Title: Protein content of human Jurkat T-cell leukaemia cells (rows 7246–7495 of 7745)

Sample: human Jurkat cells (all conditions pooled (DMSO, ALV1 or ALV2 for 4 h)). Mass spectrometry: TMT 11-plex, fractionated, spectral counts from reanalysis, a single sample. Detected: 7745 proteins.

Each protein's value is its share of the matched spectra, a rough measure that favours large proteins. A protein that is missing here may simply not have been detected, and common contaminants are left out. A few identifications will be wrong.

rank	gene	description	abundance (ppm)
7246	FURIN	Furin	15
7247	MYC	Myc proto-oncogene protein	15
7248	TBC1D8	TBC1 domain family member 8	15
7249	TMEM63A	Mechanosensitive cation channel TMEM63A	15
7250	PHLPP1	PH domain leucine-rich repeat-containing protein phosphatase 1	15
7251	PRICKLE3	Prickle planar cell polarity protein 3	15
7252	SCO2	Protein SCO2 homolog, mitochondrial	15
7253	RFXANK	DNA-binding protein RFXANK	15
7254	NEMP1	Nuclear envelope integral membrane protein 1	15
7255	MFNG	Beta-1,3-N-acetylglucosaminyltransferase manic fringe	15
7256	PITPNM1	Membrane-associated phosphatidylinositol transfer protein 1	15
7257	HACD1	Very-long-chain (3R)-3-hydroxyacyl-CoA dehydratase 1	15
7258	EPOP	Elongin BC and Polycomb repressive complex 2-associated protein	15
7259	HYKK	Hydroxylysine kinase	15
7260	CPNE7	Copine-7	15
7261	PARD6A	Partitioning defective 6 homolog alpha	15
7262	MKNK2	MAP kinase-interacting serine/threonine-protein kinase 2	15
7263	NAPB	Beta-soluble NSF attachment protein	15
7264	HEXIM2	Protein HEXIM2	15
7265	GPATCH3	G patch domain-containing protein 3	15
7266	SLC44A2	Choline transporter-like protein 2	15
7267	STX3	Syntaxin-3	15
7268	PARP8	Protein mono-ADP-ribosyltransferase PARP8	15
7269	DGCR6L	Protein DGCR6L	15
7270	HROB	Homologous recombination OB-fold protein	15
7271	PIGQ	Phosphatidylinositol N-acetylglucosaminyltransferase subunit Q	15
7272	EPHB6	Ephrin type-B receptor 6	15
7273	EFCAB14	EF-hand calcium-binding domain-containing protein 14	15
7274	ZFY	Zinc finger Y-chromosomal protein	15
7275	PTDSS1	Phosphatidylserine synthase 1	15
7276	KHK	Ketohexokinase	15
7277	MYOM1	Myomesin-1	15
7278	FANCC	Fanconi anemia group C protein	15
7279	REEP5	Receptor expression-enhancing protein 5	15
7280	E2F1	Transcription factor E2F1	15
7281	IFRD2	Interferon-related developmental regulator 2	15
7282	HES1	Transcription factor HES-1	15
7283	SHB	SH2 domain-containing adapter protein B	15
7284	ATF7IP2	Activating transcription factor 7-interacting protein 2	15
7285	RUSC1	AP-4 complex accessory subunit RUSC1	15
7286	AIFM2	Ferroptosis suppressor protein 1	15
7287	RAD9A	Cell cycle checkpoint control protein RAD9A	15
7288	SETDB2	Histone-lysine N-methyltransferase SETDB2	15
7289	CEP89	Centrosomal protein of 89 kDa	15
7290	TESK2	Dual specificity testis-specific protein kinase 2	15
7291	SLC26A6	Solute carrier family 26 member 6	15
7292	SHANK3	SH3 and multiple ankyrin repeat domains protein 3	15
7293	FEM1C	Protein fem-1 homolog C	15
7294	CPEB1	Cytoplasmic polyadenylation element-binding protein 1	15
7295	LLGL2	LLGL scribble cell polarity complex component 2	15
7296	ARHGAP31	Rho GTPase-activating protein 31	15
7297	DNAH17	Dynein axonemal heavy chain 17	15
7298	RASSF4	Ras association domain-containing protein 4	15
7299	OSBP2	Oxysterol-binding protein 2	15
7300	SESN1	Sestrin-1	15
7301	RWDD3	RWD domain-containing protein 3	15
7302	HEG1	Protein HEG homolog 1	15
7303	SLC23A2	Solute carrier family 23 member 2	15
7304	RIMBP3	RIMS-binding protein 3A	15
7305	TVP23B	Golgi apparatus membrane protein TVP23 homolog B	15
7306	DONSON	Protein downstream neighbor of Son	15
7307	HOXC10	Homeobox protein Hox-C10	15
7308	QPCTL	Glutaminyl-peptide cyclotransferase-like protein	15
7309	PLEKHJ1	Pleckstrin homology domain-containing family J member 1	15
7310	INPP5E	Phosphatidylinositol polyphosphate 5-phosphatase type IV	15
7311	ACP6	Lysophosphatidic acid phosphatase type 6	15
7312	MRS2	Magnesium transporter MRS2 homolog, mitochondrial	15
7313	TMEM185B	Transmembrane protein 185B	15
7314	ZBTB3	Zinc finger and BTB domain-containing protein 3	15
7315	KATNBL1	KATNB1-like protein 1	15
7316	PPM1M	Protein phosphatase 1M	15
7317	TCTN3	Tectonic-3	15
7318	DNAJC24	DnaJ homolog subfamily C member 24	15
7319	ATG14	Beclin 1-associated autophagy-related key regulator	15
7320	METAP1D	Methionine aminopeptidase 1D, mitochondrial	15
7321	ARHGEF26	Rho guanine nucleotide exchange factor 26	15
7322	SPATA33	Spermatogenesis-associated protein 33	15
7323	INVS	Inversin	15
7324	KPNA5	Importin subunit alpha-6	15
7325	RAB3A	Ras-related protein Rab-3A	15
7326	CCDC127	Coiled-coil domain-containing protein 127	15
7327	PEX13	Peroxisomal membrane protein PEX13	15
7328	IFT81	Intraflagellar transport protein 81 homolog	15
7329	IPCEF1	Interactor protein for cytohesin exchange factors 1	15
7330	CD99L2	CD99 antigen-like protein 2	15
7331	FBXO25	F-box only protein 25	15
7332	ITFG1	T-cell immunomodulatory protein	15
7333	SLC35B2	Adenosine 3'-phospho 5'-phosphosulfate transporter 1	15
7334	IPMK	Inositol polyphosphate multikinase	15
7335	ZBTB34	Zinc finger and BTB domain-containing protein 34	15
7336	SPRYD3	SPRY domain-containing protein 3	15
7337	CHST14	Carbohydrate sulfotransferase 14	15
7338	MINDY2	Ubiquitin carboxyl-terminal hydrolase MINDY-2	15
7339	ZNF276	Zinc finger protein 276	15
7340	GTPBP8	GTP-binding protein 8	15
7341	PPM1L	Protein phosphatase 1L	15
7342	UGCG	Ceramide glucosyltransferase	15
7343	RELB	Transcription factor RelB	15
7344	AKIRIN1	Akirin-1	15
7345	ZSCAN18	Zinc finger and SCAN domain-containing protein 18	15
7346	TRMT10A	tRNA methyltransferase 10 homolog A	15
7347	TMCO6	Transmembrane and coiled-coil domain-containing protein 6	15
7348	TCEANC2	Transcription elongation factor A N-terminal and central domain-containing protein 2	15
7349	SELENOS	Selenoprotein S	15
7350	ZNF670	Zinc finger protein 670	15
7351	RBKS	Ribokinase	15
7352	CPLANE1	Ciliogenesis and planar polarity effector 1	15
7353	MINDY3	Ubiquitin carboxyl-terminal hydrolase MINDY-3	15
7354	SLC38A10	Solute carrier family 38 member 10	15
7355	CRELD1	Protein disulfide isomerase CRELD1	15
7356	ANKH	Mineralization regulator ANKH	15
7357	YAE1	Protein YAE1 homolog	15
7358	GDE1	Glycerophosphodiester phosphodiesterase 1	15
7359	XPR1	Solute carrier family 53 member 1	15
7360	MRM2	rRNA methyltransferase 2, mitochondrial	15
7361	KIF26A	Kinesin-like protein KIF26A	15
7362	IPP	Actin-binding protein IPP	15
7363	HYLS1	Centriolar and ciliogenesis-associated protein HYLS1	15
7364	ACY3	N-acyl-aromatic-L-amino acid amidohydrolase (carboxylate-forming)	15
7365	ZNF653	Zinc finger protein 653	15
7366	KLF13	Krueppel-like factor 13	11
7367	BAHCC1	BAH and coiled-coil domain-containing protein 1	11
7368	OTULINL	Inactive ubiquitin thioesterase OTULINL	11
7369	HAPSTR1	HUWE1-associated protein modifying stress responses 1	11
7370	SCAND1	SCAN domain-containing protein 1	11
7371	EPHA3	Ephrin type-A receptor 3	11
7372	DGAT1	Diacylglycerol O-acyltransferase 1	11
7373	PPP1R37	Protein phosphatase 1 regulatory subunit 37	11
7374	GSDME	Gasdermin-E	11
7375	EBAG9	Receptor-binding cancer antigen expressed on SiSo cells	11
7376	TESPA1	Protein TESPA1	11
7377	NDUFAF6	NADH dehydrogenase (ubiquinone) complex I, assembly factor 6	11
7378	DVL1	Segment polarity protein dishevelled homolog DVL-1	11
7379	ACACB	Acetyl-CoA carboxylase 2	11
7380	STON1	Stonin-1	11
7381	SLC25A15	Mitochondrial ornithine transporter 1	11
7382	YIPF1	Protein YIPF1	11
7383	PLXND1	Plexin-D1	11
7384	MAFF	Transcription factor MafF	11
7385	PCTP	Phosphatidylcholine transfer protein	11
7386	ZNF180	Zinc finger protein 180	11
7387	CEMIP2	Cell surface hyaluronidase CEMIP2	11
7388	INO80D	INO80 complex subunit D	11
7389	BCORL1	BCL-6 corepressor-like protein 1	11
7390	DNAJC14	DnaJ homolog subfamily C member 14	11
7391	JMJD8	JmjC domain-containing protein 8	11
7392	C1GALT1	Glycoprotein-N-acetylgalactosamine 3-beta-galactosyltransferase 1	11
7393	SIRT7	NAD-dependent protein deacetylase sirtuin-7	11
7394	NAT9	Alpha/beta-tubulin-N-acetyltransferase 9	11
7395	POLR3GL	DNA-directed RNA polymerase III subunit RPC7-like	11
7396	ZFYVE21	Zinc finger FYVE domain-containing protein 21	11
7397	NPAS2	Neuronal PAS domain-containing protein 2	11
7398	ZBTB18	Zinc finger and BTB domain-containing protein 18	11
7399	FIZ1	Flt3-interacting zinc finger protein 1	11
7400	INTS15	Integrator complex subunit 15	11
7401	ZNF771	Zinc finger protein 771	11
7402	TXNDC15	Thioredoxin domain-containing protein 15	11
7403	NPRL2	GATOR1 complex protein NPRL2	11
7404	SLC38A9	Neutral amino acid transporter 9	11
7405	SLC25A29	Mitochondrial basic amino acids transporter	11
7406	D2HGDH	D-2-hydroxyglutarate dehydrogenase, mitochondrial	11
7407	PUSL1	tRNA pseudouridine synthase-like 1	11
7408	CCDC28A	Coiled-coil domain-containing protein 28A	11
7409	SPATA2L	Spermatogenesis-associated protein 2-like protein	11
7410	ZBTB12	Zinc finger and BTB domain-containing protein 12	11
7411	TMEM39B	Transmembrane protein 39B	11
7412	AGO4	Protein argonaute-4	11
7413	EPDR1	Mammalian ependymin-related protein 1	11
7414	SFI1	Protein SFI1 homolog	11
7415	VPS37C	Vacuolar protein sorting-associated protein 37C	11
7416	DESI2	Deubiquitinase DESI2	11
7417	ORMDL3	ORM1-like protein 3	11
7418	B4GALT1	Beta-1,4-galactosyltransferase 1	11
7419	GPR89A	Golgi pH regulator A	11
7420	UBE2E2	Ubiquitin-conjugating enzyme E2 E2	11
7421	SELENOK	Selenoprotein K	11
7422	HIGD1A	HIG1 domain family member 1A, mitochondrial	11
7423	PLAGL2	Zinc finger protein PLAGL2	11
7424	TMCO1	Calcium load-activated calcium channel	11
7425	TRAPPC6A	Trafficking protein particle complex subunit 6A	11
7426	BLOC1S6	Biogenesis of lysosome-related organelles complex 1 subunit 6	11
7427	MTFP1	Mitochondrial fission process protein 1	11
7428	FAM8A1	Protein FAM8A1	11
7429	CCDC167	Coiled-coil domain-containing protein 167	11
7430	MRPL35	Large ribosomal subunit protein bL35m	11
7431	TMEM160	Transmembrane protein 160	11
7432	GEMIN8	Gem-associated protein 8	11
7433	CLN6	Ceroid-lipofuscinosis neuronal protein 6	11
7434	AURKAIP1	Small ribosomal subunit protein mS38	11
7435	SRD5A3	Polyprenal reductase	11
7436	CRCP	DNA-directed RNA polymerase III subunit RPC9	11
7437	PRNP	Major prion protein	11
7438	PLEKHB1	Pleckstrin homology domain-containing family B member 1	11
7439	RNF5	E3 ubiquitin-protein ligase RNF5	11
7440	YIPF6	Protein YIPF6	11
7441	GPSM3	G-protein-signaling modulator 3	11
7442	MRPS18C	Small ribosomal subunit protein bS18m	11
7443	SLC5A6	Sodium-dependent multivitamin transporter	11
7444	CHRNA9	Neuronal acetylcholine receptor subunit alpha-9	11
7445	ZNF581	Zinc finger protein 581	11
7446	C19orf12	Protein C19orf12	11
7447	SERINC1	Serine incorporator 1	11
7448	BATF3	Basic leucine zipper transcriptional factor ATF-like 3	11
7449	RGCC	Regulator of cell cycle RGCC	11
7450	GALNT10	Polypeptide N-acetylgalactosaminyltransferase 10	11
7451	H1-0	Histone H1.0	11
7452	PVRIG	Transmembrane protein PVRIG	11
7453	IDNK	Probable gluconokinase	11
7454	DNLZ	DNL-type zinc finger protein	11
7455	CYBRD1	Plasma membrane ascorbate-dependent reductase CYBRD1	11
7456	ZNF394	Zinc finger protein 394	11
7457	TAF13	Transcription initiation factor TFIID subunit 13	11
7458	EIF4EBP1	Eukaryotic translation initiation factor 4E-binding protein 1	11
7459	POLR2F	DNA-directed RNA polymerases I, II, and III subunit RPABC2	11
7460	CMC4	Cx9C motif-containing protein 4	11
7461	CD79A	B-cell antigen receptor complex-associated protein alpha chain	11
7462	ARV1	Protein ARV1	11
7463	TBC1D2	TBC1 domain family member 2A	11
7464	TUBA8	Tubulin alpha-8 chain	11
7465	MSANTD7	Myb/SANT-like DNA-binding domain-containing protein 7	11
7466	IFNAR1	Interferon alpha/beta receptor 1	11
7467	CTDNEP1	CTD nuclear envelope phosphatase 1	11
7468	ZIC2	Zinc finger protein ZIC 2	11
7469	CCNDBP1	Cyclin-D1-binding protein 1	11
7470	PEX10	Peroxisome biogenesis factor 10	11
7471	TIMM8A	Mitochondrial import inner membrane translocase subunit Tim8 A	11
7472	XRCC2	DNA repair protein XRCC2	11
7473	SPINT2	Kunitz-type protease inhibitor 2	11
7474	WDR97	WD repeat-containing protein 97	11
7475	NDUFAF8	NADH dehydrogenase [ubiquinone] 1 alpha subcomplex assembly factor 8	11
7476	C15orf40	UPF0235 protein C15orf40	11
7477	CREM	cAMP-responsive element modulator	11
7478	GRAMD1C	Protein Aster-C	11
7479	PCGF5	Polycomb group RING finger protein 5	11
7480	SOX12	Transcription factor SOX-12	11
7481	PBX3	Pre-B-cell leukemia transcription factor 3	11
7482	ZFX	Zinc finger X-chromosomal protein	11
7483	RALB	Ras-related protein Ral-B	11
7484	RAB33B	Ras-related protein Rab-33B	11
7485	AMMECR1L	AMMECR1-like protein	11
7486	TCF7L2	Transcription factor 7-like 2	11
7487	WNK2	Serine/threonine-protein kinase WNK2	11
7488	TSPAN5	Tetraspanin-5	11
7489	CD69	Early activation antigen CD69	11
7490	SNRNP25	U11/U12 small nuclear ribonucleoprotein 25 kDa protein	11
7491	SVBP	Small vasohibin-binding protein	11
7492	MTG1	Mitochondrial ribosome-associated GTPase 1	11
7493	MRPL34	Large ribosomal subunit protein bL34m	11
7494	ADCY10	Adenylate cyclase type 10	11
7495	GUCD1	Protein GUCD1	11